## TNO1 – Trans-Golgi network-localized SYP41-interacting protein 1, Arabidopsis thaliana

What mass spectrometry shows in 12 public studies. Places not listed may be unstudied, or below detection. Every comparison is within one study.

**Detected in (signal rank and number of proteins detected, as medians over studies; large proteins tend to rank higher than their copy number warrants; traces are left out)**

- seed; #2000 of 7800 (1 study)
- seedling; #2200 of 6000 (6 studies, 1000 to 4600)
- leaf epidermis; #2100 of 3700 (1 study)
- whole plant; #4700 of 10000 (1 study)
- root; #4500 of 7800 (2 studies, 4100 to 4900)

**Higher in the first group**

- whole seedlings of Arabidopsis thaliana Col-0 grown 3 days in the dark; 24 h white light vs 0 h (etiolated): 6.5-fold (n=3)
- whole seedlings of Arabidopsis thaliana Col-0 grown 3 days in the dark; 48 h white light vs 0 h (etiolated): 11-fold (n=3)
- whole seedlings of Arabidopsis thaliana Col-0 grown 3 days in the dark; 96 h white light vs 0 h (etiolated): 8.5-fold (n=3)
- Arabidopsis thaliana plants; nitrogen starvation vs control with nitrogen, in atg5 knockout: 2.1-fold (n=4)

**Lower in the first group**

- Arabidopsis thaliana plants; carbon starvation vs control with carbon, in atg5 knockout: quantified only in atg5 control (n=4)